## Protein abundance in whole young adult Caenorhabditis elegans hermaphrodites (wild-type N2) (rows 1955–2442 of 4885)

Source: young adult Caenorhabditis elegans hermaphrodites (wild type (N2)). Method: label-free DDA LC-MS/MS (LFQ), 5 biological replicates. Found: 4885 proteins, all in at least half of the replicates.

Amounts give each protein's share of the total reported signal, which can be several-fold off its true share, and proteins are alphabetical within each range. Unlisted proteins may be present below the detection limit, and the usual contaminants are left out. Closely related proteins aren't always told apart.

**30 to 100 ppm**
* 3E324 – WD repeat-containing protein 55
* 5N226 – Alpha-2-MRAP_C domain-containing protein (Putative low density lipoprotein receptor associated protein (37.4 kD))
* aakg-2 – AMP-Activated protein Kinase Gamma subunit
* abt-4 – ABC Transporter family
* abtm-1 – ABC Transporter, Mitochondrial
* acdh-13 – Acyl CoA DeHydrogenase
* agef-1 – SEC7 domain-containing protein
* akap-1 – KH domain-containing protein akap-1
* alh-10 – Aldedh domain-containing protein
* ant-1.4 – Adenine Nucleotide Translocator (Mitochondrial adenine nucleotide translocase 1.4)
* aqp-7 – AQuaPorin or aquaglyceroporin related
* arl-1 – ADP-ribosylation factor-like protein 1
* arx-6 – Probable actin-related protein 2/3 complex subunit 4
* atg-4.1 – Cysteine protease atg-4.1
* avr-15 – Neur_chan_memb domain-containing protein
* B0272.4 – Uncharacterized protein B0272.4
* B0280.9 – U3 small nucleolar RNA-associated protein 18 homolog
* B0464.6 – Uncharacterized protein B0464.6
* B0507.2 – BRO1 domain-containing protein BROX homolog
* bas-1 – Biogenic Amine Synthesis related
* bca-1 – Beta carbonic anhydrase 1
* bet-2 – BET (Two bromodomains) family protein
* byn-1 – Uncharacterized protein byn-1
* C01G5.5 – Aldo_ket_red domain-containing protein
* C05C8.1 – ATP synthase subunit s, mitochondrial
* C05D11.5 – Putative hydroxypyruvate isomerase
* C05D9.3 – Uncharacterized integrin beta-like protein C05D9.3
* C08B6.8 – Probable oligoribonuclease
* C14B9.10 – Complex III subunit 9
* C16A3.6 – Protein MAK16 homolog
* C17G10.1 – Fe2OG dioxygenase domain-containing protein
* C18B2.4 – GRAM domain-containing protein
* C18C4.7 – GRIP domain-containing protein
* C30G12.2 – DeHydrogenases, Short chain
* C33G8.4 – Inhibitor_I29 domain-containing protein
* C34C12.8 – GrpE protein homolog, mitochondrial
* C35A5.8 – Exportin-7
* C35D10.6 – Aldo_ket_red domain-containing protein
* C37H5.5 – Nucleolar complex protein 3 homolog
* C39D10.8 – DUF4440 domain-containing protein
* C39E9.8 – DUF19 domain-containing protein
* C52G5.2 – DUF1794 domain-containing protein
* C53A5.17 – tRNA (guanine(37)-N(1))-methyltransferase
* C53H9.2 – CP-type G domain-containing protein
* cah-5 – Putative carbonic anhydrase 5
* cat-4 – GTP cyclohydrolase 1
* ccr-4 – CCR4 (Endo/exonuclease/phosphatase domain-containing protein)
* cdr-6 – CaDmium Responsive (Cadmium-inducible lysosomal protein CDR-6)
* CELE_D1054.10 – DUF1525 domain-containing protein
* CELE_F02E9.1 – Vacuolar ATPase assembly protein VMA22
* CELE_F07E5.5 – CCHC-type domain-containing protein
* CELE_F10E7.5 – Ribosome assembly factor mrt4
* CELE_F13G3.10 – Nascent polypeptide-associated complex subunit alpha-like UBA domain-containing protein
* CELE_F15B9.10 – TPM domain-containing protein
* CELE_F18H3.4 – Lebercilin domain-containing protein
* CELE_F19B6.1 – Uridine kinase (EC 2.7.1.48)
* CELE_F20D6.11 – Rieske domain-containing protein
* CELE_F21C10.10 – 3-hydroxyacyl-CoA dehydrogenase NAD binding domain-containing protein
* CELE_F21D5.1 – Phosphoacetylglucosamine mutase (PAGM) (EC 5.4.2.3) (Acetylglucosamine phosphomutase) (N-acetylglucosamine-phosphate mutase)
* CELE_F22B8.7 – MOSC domain-containing protein
* CELE_F28H7.3 – Lipase_3 domain-containing protein
* CELE_F30H5.3 – BPTI/Kunitz inhibitor domain-containing protein
* CELE_F33D4.6 – AECM cysteine-cradle domain-containing protein
* CELE_F33H2.6 – TPR_REGION domain-containing protein
* CELE_F40A3.6 – Uncharacterized protein
* CELE_F45F2.9 – HD domain-containing protein
* CELE_F46C5.9 – WD_REPEATS_REGION domain-containing protein
* CELE_F47B7.2 – Sulfhydryl oxidase (EC 1.8.3.2)
* CELE_F49C12.7 – CHK domain-containing protein
* CELE_F53B3.6 – RNA-binding protein 6
* CELE_F54E2.1 – CUB_2 domain-containing protein
* CELE_F55D12.2 – CRAL-TRIO domain-containing protein
* CELE_F59B1.8 – CHK domain-containing protein
* CELE_H04D03.4 – Protein NLRC3
* CELE_H06H21.8 – CHK domain-containing protein
* CELE_K01D12.6 – MItoGuArdin homolog
* CELE_K05C4.5 – WD_REPEATS_REGION domain-containing protein
* CELE_M01E11.2 – DUF1716 domain-containing protein
* CELE_R02F2.7 – Myb-binding protein 1A-like protein
* CELE_R10F2.6 – Tyrosine-protein phosphatase domain-containing protein
* CELE_R31.2 – ANK_REP_REGION domain-containing protein
* CELE_T01B7.5 – Sas10 domain-containing protein
* CELE_T02H6.1 – WD_REPEATS_REGION domain-containing protein
* CELE_T03G6.3 – Ectonucleotide pyrophosphatase/phosphodiesterase family member 6
* CELE_T05C3.6 – PLD phosphodiesterase domain-containing protein
* CELE_T05H4.10 – NopRA1 domain-containing protein
* CELE_T07C4.3 – ANK_REP_REGION domain-containing protein
* CELE_T10E9.3 – DOMON domain-containing protein
* CELE_T16G1.4 – CHK domain-containing protein
* CELE_T21C9.6 – Phosphoenolpyruvate synthase
* CELE_T24B8.7 – Ubiquitin carboxyl-terminal hydrolase
* CELE_T24H7.9 – GyrI-like domain-containing protein
* CELE_W02A11.1 – tRNA (adenine(58)-N(1))-methyltransferase catalytic subunit TRMT61A (EC 2.1.1.220)
* CELE_W02B12.1 – Lipase_GDSL domain-containing protein
* CELE_W04C9.2 – MICOS complex subunit MIC13
* CELE_W09D10.4 – Protein phosphatase (EC 3.1.3.16)
* CELE_Y17G7B.3 – Lactamase_B domain-containing protein
* CELE_Y37A1B.17 – SH3 domain-containing GRB2-like protein
* CELE_Y37E11B.5 – tRNA-dihydrouridine(47) synthase
* CELE_Y38E10A.24 – Complex I-B12
* CELE_Y40B1B.7 – Coiled-coil domain-containing protein 86
* CELE_Y41D4A.4 – Transmembrane 9 superfamily member
* CELE_Y41D4B.11 – DUF1014-domain-containing protein
* CELE_Y41E3.7 – GOLD domain-containing protein
* CELE_Y42H9AR.1 – GRASP55_65 domain-containing protein
* CELE_Y43F8A.2 – Lipoprotein
* CELE_Y43F8C.7 – ER membrane protein complex subunit 10
* CELE_Y47G6A.21 – DeHydrogenases, Short chain
* CELE_Y48A5A.3 – Ubiquinol-cytochrome-c reductase complex assembly factor 2
* CELE_Y48B6A.13 – Diphosphomevalonate decarboxylase (EC 4.1.1.33)
* CELE_Y54E5B.2 – WD_REPEATS_REGION domain-containing protein
* CELE_Y54G11A.17 – L51_S25_CI-B8 domain-containing protein
* CELE_Y54G11A.7 – Tetratricopeptide repeat protein 38
* CELE_Y62F5A.9 – Uncharacterized protein
* CELE_Y69E1A.5 – Phosphatidylethanolamine-binding protein
* CELE_Y71H2AM.15 – AIP3 domain-containing protein
* CELE_Y73E7A.1 – Coiled-coil domain-containing protein
* CELE_Y92H12A.5 – DUF2428 domain-containing protein
* CELE_Y94H6A.10 – Ulp1 protease family, C-terminal catalytic domain containing protein
* CELE_Y94H6A.5 – ATP-dependent RNA helicase (EC 3.6.4.13)
* CELE_ZC443.1 – Aldo_ket_red domain-containing protein
* CELE_ZK858.7 – tRNA (adenine(58)-N(1))-methyltransferase non-catalytic subunit TRM6
* cest-1.2 – Carboxylic ester hydrolase (EC 3.1.1.-)
* cest-17 – Carboxylic ester hydrolase (EC 3.1.1.-)
* cey-1 – CSD_1 domain-containing protein
* cgr-1 – CRAL/TRIO and GOLD domain suppressor of activated Ras
* cid-1 – 4Fe-4S ferredoxin-type domain-containing protein
* ckc-1 – Choline Kinase C
* clec-265 – C-type LECtin
* clec-51 – C-type LECtin
* clec-65 – C-type LECtin
* clh-6 – Chloride channel protein
* clik-3 – CaLponIn-liKe proteins
* cnnm-1 – Metal transporter cnnm-1
* col-39 – Cuticle collagen 39
* col-73 – Col_cuticle_N domain-containing protein
* comt-3 – Catechol-O-MethylTransferase family
* coq-6 – Ubiquinone biosynthesis monooxygenase COQ6, mitochondrial
* coq-8 – Atypical kinase coq-8, mitochondrial
* cpna-1 – Copine family protein 1
* cpr-5 – Cathepsin B-like cysteine proteinase 5
* cps-6 – Endonuclease G, mitochondrial
* crn-1 – Flap endonuclease 1
* csn-1 – COP9 signalosome complex subunit 1
* csn-5 – COP9 signalosome complex subunit 5
* csn-6 – COP9 signalosome complex subunit 6
* ctg-1 – Protein ctg-1
* ctr-9 – RNA polymerase-associated protein CTR9
* cul-2 – Cullin-2
* cyp-25a3 – CYtochrome P450 family
* cyp-35a5 – CYtochrome P450 family
* daf-31 – N-alpha-acetyltransferase daf-31
* dao-2 – DB domain-containing protein
* dao-4 – Protein dao-4
* dcr-1 – Endoribonuclease dcr-1
* ddi-1 – Protein DDI1 homolog 1
* ddx-19 – DEAD boX helicase homolog
* ddx-23 – DEAD boX helicase homolog
* dhcr-24 – Delta(24)-sterol reductase homolog dhcr-24
* dhp-1 – Dihydropyrimidinase 1
* dhs-30 – DeHydrogenases, Short chain
* disl-2 – DIS3-like exonuclease 2
* dlat-2 – 2-oxoacid_dh domain-containing protein
* dlc-2 – Probable dynein light chain 2, cytoplasmic
* dnj-9 – J domain-containing protein
* dpf-4 – Peptidase_S9 domain-containing protein
* dpy-23 – AP-2 complex subunit mu
* dpy-5 – Cuticle collagen dpy-5
* dpy-6 – DumPY: shorter than wild-type
* drh-3 – Dicer Related Helicase
* dur-1 – Dauer Up-Regulated
* eak-7 – TLDc domain-containing protein
* ebp-1 – Microtubule End Binding Protein
* eea-1 – EEA1 (FYVE-type domain-containing protein)
* egl-3 – Neuroendocrine convertase 2
* egl-8 – 1-phosphatidylinositol 4,5-bisphosphate phosphodiesterase (EC 3.1.4.11)
* eif-1 – SUI1 domain-containing protein
* eif-1.a – S1-like domain-containing protein
* elc-1 – Skp1_POZ domain-containing protein
* elo-6 – Long chain fatty acid elongase 6
* emb-9 – Collagen alpha-1(IV) chain
* emg-1 – Ribosomal RNA small subunit methyltransferase nep-1
* epg-3 – Ectopic P granules protein 3
* eppl-1 – Ethanolamine-phosphate phospho-lyase homolog 1
* evl-14 – Cnd1 domain-containing protein
* F13E6.1 – Uncharacterized protein F13E6.1
* F27D4.4 – Zinc finger CCCH domain-containing protein 15 homolog
* F44E2.3 – Uncharacterized protein F44E2.3
* F44E2.4 – Uncharacterized protein F44E2.4
* F52C9.3 – Uncharacterized protein F52C9.3
* F54C8.7 – Uncharacterized protein F54C8.7
* fahd-1 – Oxaloacetate tautomerase fahd-1, mitochondrial
* far-8 – Fatty Acid/Retinol binding protein
* fars-2 – FDX-ACB domain-containing protein
* fem-2 – Protein phosphatase fem-2
* flad-1 – Probable FAD synthase
* fmo-5 – Dimethylaniline monooxygenase
* gad-3 – Probable aldehyde oxidase gad-3
* gck-1 – Germinal center kinase 1
* glf-1 – Amino_oxidase domain-containing protein (UDP-galactopyranose mutase) (EC 5.4.99.9)
* gob-1 – Trehalose-phosphatase
* gpb-2 – Guanine nucleotide-binding protein subunit beta-2
* grd-6 – Ground-like domain-containing protein
* haao-1 – 3-hydroxyanthranilate 3,4-dioxygenase
* hap-1 – Inosine triphosphate pyrophosphatase
* hat-1 – Hat1_N domain-containing protein
* hcf-1 – Host cell factor homolog hcf-1
* herc-1 – HECT domain-containing protein
* hmg-12 – High mobility group protein hmg-12
* hmgs-1 – Hydroxymethylglutaryl-CoA synthase
* hpo-27 – Maestro heat-like repeat-containing protein family member 1 homolog
* hpo-34 – ZM domain-containing protein
* hpo-8 – Very-long-chain (3R)-3-hydroxyacyl-CoA dehydratase hpo-8
* hrpf-1 – HnRNP F homolog
* hum-6 – Unconventional myosin heavy chain 6
* iars-2 – Isoleucyl Amino-acyl tRNA Synthetase
* ife-3 – Eukaryotic translation initiation factor 4E-3
* ima-2 – Importin subunit alpha-2
* ipla-1 – Intracellular phospholipase A1
* ipp-5 – Probable type I inositol 1,4,5-trisphosphate 5-phosphatase
* itsn-1 – ITSN (Intersectin) family
* kin-10 – Casein kinase II subunit beta
* klo-1 – KLOtho (Mammalian aging-associated protein) homolog
* lact-9 – Beta-lactamase domain-containing protein
* lars-2 – Anticodon_1 domain-containing protein
* lbp-4 – Fatty acid-binding protein homolog 4
* lbp-8 – Fatty acid-binding protein homolog 8
* lcmt-1 – Leucine carboxyl methyltransferase 1
* let-526 – ARID domain-containing protein
* lin-24 – CABIT domain-containing protein
* lpd-6 – Brix domain-containing protein
* lsm-1 – U6 snRNA-associated Sm-like protein LSm1
* lsm-7 – Sm domain-containing protein
* lsm-8 – U6 snRNA-associated Sm-like protein LSm8
* lst-4 – Sorting nexin lst-4
* ltah-1.1 – Aminopeptidase ltah-1.1
* ltah-1.2 – Leuk-A4-hydro_C domain-containing protein
* lys-8 – LYSozyme
* mca-1 – Plasma membrane calcium-transporting ATPase mca-1
* mekk-3 – Protein kinase domain-containing protein
* metl-1 – tRNA (guanine-N(7)-)-methyltransferase
* mlc-7 – Myosin Light Chain
* mlt-9 – MAM domain-containing protein
* mpc-1 – Probable mitochondrial pyruvate carrier 1
* mppa-1 – Mitochondrial-processing peptidase subunit alpha
* mrg-1 – Mortality factor related protein 1
* mrp-1 – ABC-type glutathione-S-conjugate transporter
* mrp-3 – Uncharacterized protein
* mrpl-14 – Mitochondrial Ribosomal Protein, Large
* mrpl-21 – Mitochondrial Ribosomal Protein, Large
* mrpl-22 – Mitochondrial Ribosomal Protein, Large
* mrpl-34 – L51_S25_CI-B8 domain-containing protein
* mrpl-35 – Large ribosomal subunit protein bL35m
* mrpl-48 – Ribosomal_S10 domain-containing protein
* mrpl-51 – Large ribosomal subunit protein mL51
* mrps-18C – Large ribosomal subunit protein uL3m
* mrps-2 – Mitochondrial Ribosomal Protein, Small
* mrps-26 – Mitochondrial Ribosomal Protein, Small
* msa-1 – Microfilaria Surface-Associated protein
* nas-11 – Zinc metalloproteinase nas-11
* natb-1 – N-acetyltransferase domain-containing protein
* natc-1 – N-alpha-AcetylTransferase C complex subunit
* ncam-1 – Immunoglobulin domain-containing protein F02G3.1 (NCAM (Neural cell adhesion molecule) homolog)
* ndx-9 – NAD-capped RNA hydrolase ndx-9
* nep-2 – Neprilysin-2
* nft-1 – Nitrilase and fragile histidine triad fusion protein NitFhit
* nit-1 – CN hydrolase domain-containing protein
* npl-4.1/npl-4.2 – Nuclear protein localization protein 4 homolog 1
* npp-24 – Protein npp-24
* npp-4 – Nuclear Pore complex Protein
* npp-5 – Nuclear pore complex protein 5
* nprt-1 – Nicotinate phosphoribosyltransferase
* nrf-5 – Nose resistant to fluoxetine protein 5
* ntl-3 – NOT2_3_5 domain-containing protein
* nuc-1 – Deoxyribonuclease-2
* odr-4 – Odorant response abnormal protein 4
* ogt-1 – UDP-N-acetylglucosamine--peptide N-acetylglucosaminyltransferase
* paxt-1 – Partner of xrn-2 protein 1
* pbrm-1 – HMG box domain-containing protein
* pcyt-2.1 – CTP_transf_like domain-containing protein
* pfd-4 – Probable prefoldin subunit 4
* pgl-3 – Guanyl-specific ribonuclease pgl-3
* pgp-3 – Multidrug resistance protein pgp-3
* pgp-4 – p-GlycoProtein related
* phip-1 – Protein HIstidine Phosphatase
* pho-14 – Intestinal acid PHOsphatase
* pld-1 – Phospholipase (EC 3.1.4.4)
* pmk-1 – Mitogen-activated protein kinase pmk-1
* png-1 – Peptide-N(4)-(N-acetyl-beta-glucosaminyl)asparagine amidase
* ppgn-1 – AAA domain-containing protein (Paraplegin)
* ppm-1.G – Protein phosphatase ppm-1.G
* pqn-70 – Prion-like-(Q/N-rich)-domain-bearing protein
* prdx-6 – Thioredoxin domain-containing protein
* prx-19 – Putative peroxisomal biogenesis factor 19
* ptc-3 – Protein patched homolog 3
* pxl-1 – Paxillin homolog 1
* Q18183
* Q93879
* R151.8A – R151.8A protein
* rab-3 – Ras-related protein Rab-3
* rab-35 – RAB family
* rab-7 – RAB family
* rad-8 – Reticulon-4-interacting protein 1, mitochondrial
* ras-2 – GTP binding protein (R-RAS related)
* rbm-3.1 – RRM domain-containing protein
* rga-4 – Rho-GAP domain-containing protein
* riok-1 – Serine/threonine-protein kinase RIO1
* rnh-1.0 – Ribonuclease H1
* rnp-6 – Poly(U)-binding-splicing factor rnp-6
* rnp-7 – RRM domain-containing protein
* rod-1 – Kinetochore-associated protein rod-1
* rpb-11 – Probable DNA-directed RNA polymerase II subunit RPB11
* rpb-5 – DNA-directed RNA polymerases I, II, and III subunit RPABC1
* rpc-1 – DNA-directed RNA polymerase subunit (EC 2.7.7.6)
* rpl-38 – Large ribosomal subunit protein eL38
* rsks-1 – Ribosomal protein S6 kinase beta
* scyl-1 – SCY1 Like pseudokinase
* sdz-24 – OB domain-containing protein
* sep-1 – Separin homolog sep-1
* skr-3 – SKR-3 (SKp1 Related (Ubiquitin ligase complex component))
* slc-25a18.1 – SLC (SoLute Carrier) homolog
* smg-2 – Regulator of nonsense transcripts 1
* smk-1 – SMK-1 domain-containing protein
* smrd-1 – SWI/SNF-related matrix-associated actin-dependent regulator of chromatin subfamily A containing DEAD/H box 1 homolog
* snap-1 – SNAP (Soluble NSF Attachment Protein) homolog
* snr-6 – Probable small nuclear ribonucleoprotein E
* snr-7 – Probable small nuclear ribonucleoprotein G
* snrp-40.1 – WD_REPEATS_REGION domain-containing protein
* spc-2 – Uncharacterized protein C50C3.2
* spk-1 – Serine/threonine-protein kinase spk-1
* spp-14 – Saposin B-type domain-containing protein
* sptl-3 – Serine palmitoyltransferase 3
* sql-1 – Suppressor of gpa-3QL dye-filling defect
* src-1 – Tyrosine protein-kinase src-1
* srp-6 – SERPIN domain-containing protein (Serine or cysteine protease inhibitor)
* ssl-1 – Helicase ssl-1
* sta-1 – Signal transducer and activator of transcription 1
* stc-1 – STCH (Truncated HSP) family
* stim-1 – Stromal interaction molecule 1
* sto-1 – Stomatin-1
* swsn-3 – HMG box domain-containing protein
* sym-1 – SYM-1 protein
* syx-7 – t-SNARE coiled-coil homology domain-containing protein
* T13F2.2 – Putative RNA polymerase II transcriptional coactivator
* T20B12.7 – Anamorsin homolog
* tag-72 – mRNA cap guanine-N(7) methyltransferase
* tat-1 – Phospholipid-transporting ATPase tat-1
* tdp-1 – Tar DNA-binding protein homolog 1
* thn-1 – THaumatiN family
* thoc-2 – THO Complex (Transcription factor/nuclear export) subunit
* timm-23 – Translocase, Inner Mitochondrial Membrane
* tin-13 – Mitochondrial import inner membrane translocase subunit tim-13
* tmed-1 – GOLD domain-containing protein
* tni-1 – Troponin I 1
* tni-3 – Troponin I 3
* tnt-3 – TropoNin T
* tom-1 – LLGL domain-containing protein
* tre-3 – Trehalase (EC 3.2.1.28) (Alpha-trehalose glucohydrolase)
* tric-1B.1 – Trimeric intracellular cation channel type 1B.1
* trm-2a – RRM domain-containing protein
* trx-4 – Thioredoxin
* ttc-17 – TeTratriCopeptide repeat domain protein related
* tth-1 – Thymosin beta
* ttr-35 – TransThyretin-Related family domain
* ttr-44 – TransThyretin-Related family domain
* ttr-59 – TransThyretin-Related family domain
* tufm-2 – Mitochondrial elongation factor Tu homologue (Tr-type G domain-containing protein)
* tyr-4 – TYRosinase
* ubl-5 – Ubiquitin-like protein 5
* ubr-5 – UBR E3 ubiquitin ligase homolog
* ubxn-6 – UBX domain-containing protein 6
* ufbp-1 – DDRGK domain-containing protein 1
* ufc-1 – Ubiquitin-fold modifier-conjugating enzyme 1
* ufd-1 – Ubiquitin fusion degradation protein 1 homolog
* ufd-2 – Ubiquitin conjugation factor E4 ufd-2
* ugt-13 – UDP-GlucuronosylTransferase
* ugt-26 – UDP-glucuronosyltransferase (EC 2.4.1.17)
* ugt-58 – Putative UDP-glucuronosyltransferase ugt-58
* ule-2 – Uterine Lumin Expressed/locailized
* ule-3 – Uterine Lumin Expressed/locailized
* ulp-2 – Ubiquitin-like protease 2
* unc-16 – JNK-interacting protein
* unc-23 – BAG domain-containing protein
* unc-33 – Protein unc-33
* unc-96 – CRE-UNC-96 protein
* vars-1 – Valyl Amino-acyl tRNA Synthetase
* vha-1 – V-type proton ATPase 16 kDa proteolipid subunit c 1
* vps-18 – Vacuolar protein sorting-associated protein 18 homolog
* wapl-1 – Wings apart-like protein homolog 1
* wdfy-2 – WD repeat and FYVE domain-containing protein 2
* xpo-3 – Exportin-T (Exportin(tRNA)) (tRNA exportin)
* Y105C5B.9 – Phytanoyl-CoA dioxygenase domain-containing protein 1 homolog
* Y39B6A.34 – COA8 family protein Y39B6A.34, mitochondrial
* Y54E10A.11 – E3 ubiquitin-protein ligase listerin
* Y71F9B.2 – Phosphatidate cytidylyltransferase, mitochondrial
* Y82E9BR.3 – ATP synthase c subunit
* ykt-6 – YKT6 (Yeast v-SNARE) homolog
* ZK1098.4 – Translation initiation factor eIF2B subunit alpha
* ZK1127.5 – Probable RNA 3'-terminal phosphate cyclase-like protein
* ZK512.7 – Uncharacterized protein ZK512.7
* ZK688.5 – Uncharacterized protein ZK688.5
* zmp-4 – ZnMc domain-containing protein

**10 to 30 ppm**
* atg-7 – Ubiquitin-like modifier-activating enzyme ATG7 (Autophagy-related protein 7)
* attf-2 – AT hook Transcription Factor family
* B0564.7 – RAP domain-containing protein
* C04G6.4 – Protein TIC
* C04H5.1 – Multifunctional methyltransferase subunit TRM112-like protein
* C05E7.2 – GM2 Activator Protein family member
* C24D10.6 – CHCH domain-containing protein
* C39H7.1 – Protein kinase domain-containing protein
* C47B2.9 – S4 RNA-binding domain-containing protein
* C53D6.7 – Galectin
* CELE_F01F1.15 – DUF3456 domain-containing protein
* CELE_F09C8.1 – Lipase_GDSL domain-containing protein
* CELE_F13D12.5 – Transmembrane protein
* CELE_F26A3.1 – Lipid droplet-associated hydrolase
* CELE_F33C8.4 – KIF-binding protein
* CELE_F37C4.6 – Amino_oxidase domain-containing protein
* CELE_F52E4.5 – Fucose-specific lectin
* CELE_F54E4.3 – DUF19 domain-containing protein
* CELE_F56D3.1 – Apple domain-containing protein
* CELE_K08D8.6 – CUB_2 domain-containing protein
* CELE_LLC1.2 – DUF19 domain-containing protein
* CELE_R07E3.1 – Papain family cysteine protease
* CELE_R09F10.1 – Papain family cysteine protease
* CELE_T04F3.1 – Aminotran_1_2 domain-containing protein
* CELE_T04G9.4 – ACPS domain-containing protein
* CELE_T10F2.2 – Mitochondrial ornithine transporter 1
* CELE_T19D12.1 – VWFA domain-containing protein
* CELE_Y43C5A.2 – Fibrinogen C-terminal domain-containing protein
* CELE_Y53F4B.18 – Amidase domain-containing protein
* CELE_Y65B4A.8 – CTP_transf_like domain-containing protein
* CELE_Y7A5A.1 – FAD-binding PCMH-type domain-containing protein
* CELE_ZC374.2 – Fibronectin type-III domain-containing protein
* clec-41 – C-type LECtin
* cogc-4 – Conserved oligomeric Golgi complex subunit 4
* cogc-5 – Conserved Oligomeric Golgi (COG) Component
* cyp-34a9 – CYtochrome P450 family
* D2023.4 – Thialysine N-epsilon-acetyltransferase
* daf-25 – Dauer abnormal formation protein 25
* dhs-21 – L-xylulose reductase
* dnj-30 – J domain-containing protein
* ego-2 – BRO1 domain-containing protein
* eif-2bepsilon – W2 domain-containing protein
* elpc-2 – ELongator complex Protein Component
* F37F2.2 – Probable signal recognition particle 19 kDa protein
* far-5 – Fatty Acid/Retinol binding protein
* fis-2 – FIS1-related protein fis-2
* folt-2 – Folate-like transporter 2
* gld-1 – Female germline-specific tumor suppressor gld-1
* grd-10 – Ground-like domain-containing protein
* gst-14 – Glutathione S-Transferase
* igdb-2/igdb-1 – Ig-like and fibronectin type-III domain-containing protein 2
* mak-2 – MAP kinase-activated protein kinase mak-2
* mrpl-50 – Mitochondrial Ribosomal Protein, Large
* mrpl-53 – Mitochondrial Ribosomal Protein, Large
* msh-2 – DNA_MISMATCH_REPAIR_2 domain-containing protein
* mspn-1 – Mitochondrial sorting homolog
* ndc-80 – Kinetochore protein ndc-80
* nhx-2 – Na(+)/H(+) exchanger protein 2
* pamn-1 – Probable peptidyl-glycine alpha-amidating monooxygenase pamn-1
* pfkb-1.2 – 6-phosphofructo-2-kinase/fructose-2,6-bisphosphatase
* pgl-2 – P granule abnormality protein 2
* prp-21 – Pre-RNA processing 21 (Yeast PRP (Splicing factor) related)
* prx-6 – AAA domain-containing protein (PEX6) (Pex6p homolog)
* ram-2 – Col_cuticle_N domain-containing protein
* rha-1 – ATP-dependent RNA helicase A
* saps-1 – Serine/threonine-protein phosphatase 6 regulatory subunit
* sek-1 – Dual specificity mitogen-activated protein kinase kinase sek-1
* skr-2 – SKR-2 (SKp1 Related (Ubiquitin ligase complex component))
* smc-4 – Structural maintenance of chromosomes protein 4
* smu-1 – Smu-1 suppressor of mec-8 and unc-52 protein
* smz-1 – Sperm Meiosis PDZ domain containing proteins
* spon-1 – SPONdin (Extracellular matrix glycoprotein) family
* stam-1 – Signal transducing adapter molecule 1
* swsn-6 – SWI/SNF nucleosome remodeling complex component
* T28D9.1 – Uncharacterized protein T28D9.1
* tgt-1 – Queuine tRNA-ribosyltransferase catalytic subunit
* tofu-5 – Twenty One u-rna (21U-RNA) biogenesis Fouled Up
* ttr-17 – TransThyretin-Related family domain
* ttr-45 – TransThyretin-Related family domain
* ugt-61 – UDP-glucuronosyltransferase (EC 2.4.1.17)
* unc-61 – Septin-type G domain-containing protein
* unc-64 – Syntaxin-1A homolog
* unc-84 – Nuclear migration and anchoring protein unc-84
* vps-36 – GLUE N-terminal domain-containing protein
* Y18D10A.9 – Probable cytosolic iron-sulfur protein assembly protein CIAO1 homolog
* zwl-1 – Protein zwilch homolog